**ASCC3, Activating signal cointegrator 1 complex subunit 3 in Sus scrofa [A0A287AF88]**

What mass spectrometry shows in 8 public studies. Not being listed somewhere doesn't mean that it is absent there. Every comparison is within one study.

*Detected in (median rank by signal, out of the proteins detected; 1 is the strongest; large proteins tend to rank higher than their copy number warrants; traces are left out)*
- anterior pituitary cells | #1300 of 6400 (1 study)
- ileum | #1700 of 3300 (1 study)
- pancreatic ductal organoids | #3200 of 8300 (1 study)
- lung | #2900 of 6100 (1 study)
- pancreas | #3400 of 6500 (2 studies, 2900 to 4000)
- pituitary gland | #3700 of 6400 (1 study)
- endometrium | #3600 of 5100 (1 study)